## UPF0606 protein KIAA1549L (KIAA1549L), Homo sapiens [Q6ZVL6]

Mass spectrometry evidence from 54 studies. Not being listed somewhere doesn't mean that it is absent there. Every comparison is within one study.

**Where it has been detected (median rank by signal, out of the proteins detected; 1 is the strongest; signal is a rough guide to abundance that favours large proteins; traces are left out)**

- prefrontal cortex  #980 of 8500 (1 study)
- motor cortex  #870 of 3000 (1 study)
- cerebrospinal fluid  #530 of 1100 (8 studies, middle half 450 to 690)
- premotor cortex  #1100 of 3700 (1 study)
- temporal cortex  #1500 of 4800 (2 studies, 1100 to 1900)
- entorhinal cortex  #2100 of 4800 (1 study)
- cerebral cortex  #2300 of 5500 (4 studies, 1700 to 2900)
- frontal cortex  #2300 of 5100 (2 studies, 1300 to 3200)
- PANC-1 cells  #3100 of 8400 (1 study)
- perirhinal cortex  #2400 of 4900 (1 study)
- CA1 region of hippocampus  #2500 of 5300 (1 study)
- brain  #2000 of 3200 (2 studies, 1500 to 2500)
- hippocampus  #2400 of 4200 (3 studies, 2200 to 2600)
- HT-1080 cells  #3800 of 8900 (1 study)
- dermal fibroblasts  #3300 of 5900 (1 study)
- SH-SY5Y cells  #4200 of 8600 (2 studies, 4200 to 4300)
- BT40 cells  #3200 of 4600 (1 study)
- white matter  #4100 of 6900 (1 study)
- DKFZ-BT40 cells  #3800 of 5600 (1 study)
- iPSC-derived dopaminergic neurons  #5100 of 8800 (1 study)
- MAST109 cells  #5100 of 8700 (1 study)
- Mast97 cells  #5200 of 8700 (1 study)
- KCNR cells  #5200 of 8700 (1 study)
- MD55A3 cells  #4900 of 7700 (1 study)
- blood outgrowth endothelial cells  #5200 of 8300 (1 study)
- valve interstitial cells  #5000 of 7600 (1 study)
- hippocampal graft (Homo sapiens with Mus musculus)  #5300 of 7600 (1 study)
- kidney endothelial cells  #5700 of 8500 (1 study)
- IMR-90 cells  #5800 of 8500 (1 study)
- cardiac endothelial cells  #5800 of 8400 (1 study)
- 1321N1 cells  #6700 of 11000 (1 study)
- LS180 cells  #7200 of 11000 (1 study)

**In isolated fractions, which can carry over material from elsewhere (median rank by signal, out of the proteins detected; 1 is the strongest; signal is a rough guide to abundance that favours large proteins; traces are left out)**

- cerebrospinal fluid, bead-enriched fraction  #260 of 880 (1 study)
- cerebral cortex, synaptoneurosomes  #770 of 5400 (1 study)
- angular gyrus, sarkosyl-insoluble fraction  #1300 of 7500 (1 study)

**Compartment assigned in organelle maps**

- plasma membrane  U2OS cells, SGBS preadipocytes

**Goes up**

- cortical organoids (IDMA medium) vs undifferentiated iPSCs — 10-week cortical organoids differentiated from human induced pluripotent stem cells vs human induced pluripotent stem cells (UCLiOO017-A-1 line) — quantified only in IDMA organoid (n=3)
- cortical organoids (BrainPhys medium) vs undifferentiated iPSCs — 10-week cortical organoids differentiated from human induced pluripotent stem cells vs human induced pluripotent stem cells (UCLiOO017-A-1 line) — quantified only in BrainPhys organoid (n=3)
- day 6 vs day 0 of neuronal differentiation — H9 human embryonic stem cells differentiating into induced neurons by NGN2 induction — 1.3x (n=2)
- day 12 vs day 0 of neuronal differentiation — H9 human embryonic stem cells differentiating into induced neurons by NGN2 induction — 1.5x (n=2)

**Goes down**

- osteogenic induction for 14 days vs growth medium (day 0), mock control cells — human ASC/TERT1 adipose-derived mesenchymal stem cells carrying an empty vector — 2.1x (n=3)
- Inflachromene (5 days) vs untreated — proliferative early-passage human IMR90 lung fibroblasts — quantified only in untreated (n=3)
- day 1 vs day 0 of neuronal differentiation — H9 human embryonic stem cells differentiating into induced neurons by NGN2 induction — 2.5x (n=2)
- day 2 vs day 0 of neuronal differentiation — H9 human embryonic stem cells differentiating into induced neurons by NGN2 induction — 2.5x (n=2)
- day 4 vs day 0 of neuronal differentiation — H9 human embryonic stem cells differentiating into induced neurons by NGN2 induction — 1.7x (n=2)
- JC polyomavirus infection (day 28) vs mock infection — small extracellular vesicles from the supernatant of human iPSC-derived astrocytes — 1.8x (n=4)
- HSV-1 (MOI 1, 5 days) vs mock infection — human iPSC-derived (KOLF2.1J) neurons differentiated for 21 days — 2.6x (n=3)
- RMC-7977 (168 h) vs DMSO — human PANC-1 pancreatic cancer cells — 2.4x (n=3)
- differentiation for 10 days vs undifferentiated, wild type — human SH-SY5Y neuroblastoma cells — 2.8x (n=3)
- semantic dementia vs non-demented controls — laser-microdissected grey matter of temporal cortex from human post-mortem brain — 1.8x (n=22)
- early-onset Alzheimer's disease vs age-matched cognitively unimpaired younger controls — post-mortem middle temporal lobe grey matter from human donors — 1.5x (n=11)

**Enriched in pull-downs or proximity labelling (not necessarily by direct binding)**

- anti-PD-L1 proximity biotinylation pull-down vs IgG1 isotype control — streptavidin pull-downs of surface proximity-biotinylated proteins from human BLM melanoma cells — 3.1x (n=3)
- StcE E447D pull-down vs unenriched lysate — StcE E447D mucin pull-downs from human OVCAR-3 ovarian cancer cell lysate vs human OVCAR-3 ovarian cancer cell lysate — 1300x (n=3)

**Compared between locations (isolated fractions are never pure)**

- extracellular vesicles vs input CSF — Homo sapiens cerebrospinal fluid — quantified only in input CSF (n=2, technical repeats)

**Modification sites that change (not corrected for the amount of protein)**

- S1333 phosphorylation (Q6ZVL6): DYRK1B-SFB overexpression (doxycycline, 36 h) vs DYRK1B control line — human RPE1 epithelial cells — 1.8x lower (n=2)
- S1333 phosphorylation (Q6ZVL6): kinase-dead DYRK1A(K188R)-SFB vs wild-type DYRK1A-SFB overexpression — human RPE-1 retinal pigment epithelial cells — 1.3x lower (n=4)
- S1469 phosphorylation (Q6ZVL6): differentiated adipocytes (solvent) vs preadipocytes — differentiated human SGBS adipocytes at day 12 vs human SGBS preadipocytes — quantified only in solvent (n=4)
- S1653 phosphorylation (Q6ZVL6): 30 min anti-IgM stimulation vs unstimulated, both with DMSO solvent — human BL-2 Burkitt lymphoma cells — 1.9x higher (n=2)
- S1653 phosphorylation (Q6ZVL6): DYRK1A(WT)-SFB overexpression vs parental — human RPE-1 retinal pigment epithelial cells — 1.4x lower (n=4)
- S1659 phosphorylation (Q6ZVL6): DYRK1A(WT)-SFB overexpression vs parental — human RPE-1 retinal pigment epithelial cells — 1.5x lower (n=4)
- S1659 phosphorylation (Q6ZVL6): kinase-dead DYRK1A(K188R)-SFB vs wild-type DYRK1A-SFB overexpression — human RPE-1 retinal pigment epithelial cells — 1.3x higher (n=4)
- S1775 phosphorylation (Q6ZVL6): DYRK1B-SFB overexpression (doxycycline, 36 h) vs DYRK1B control line — human RPE1 epithelial cells — 1.6x lower (n=2)
- T1275 phosphorylation (Q6ZVL6): DYRK1A(WT)-SFB overexpression vs parental — human RPE-1 retinal pigment epithelial cells — 1.4x lower (n=4)
- T1507 phosphorylation (Q6ZVL6): 30 min anti-IgM stimulation vs unstimulated, both with DMSO solvent — human BL-2 Burkitt lymphoma cells — 1.4x lower (n=2)
- T1507 phosphorylation (Q6ZVL6): DYRK1A(WT)-SFB overexpression vs parental — human RPE-1 retinal pigment epithelial cells — 1.6x lower (n=4)